# B2RDH6 (cDNA, FLJ96613, highly similar to Homo sapiens vacuolar protein sorting 33A (yeast) (VPS33A), mRNA) in Homo sapiens

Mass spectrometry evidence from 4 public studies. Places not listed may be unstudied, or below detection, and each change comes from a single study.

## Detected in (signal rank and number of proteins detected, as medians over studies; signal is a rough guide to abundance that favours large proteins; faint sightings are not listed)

* coronary artery smooth muscle cells [rank 1500 of 4000 (1 study)]
* T2 cells [rank 1700 of 4700 (1 study)]
* craniopharyngioma [rank 2100 of 5300 (1 study)]

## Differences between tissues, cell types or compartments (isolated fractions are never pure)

* blood vessels vs alveoli [laser-microdissected formalin-fixed paraffin-embedded lung sections from people with idiopathic pulmonary fibrosis]: 16× higher (n=3)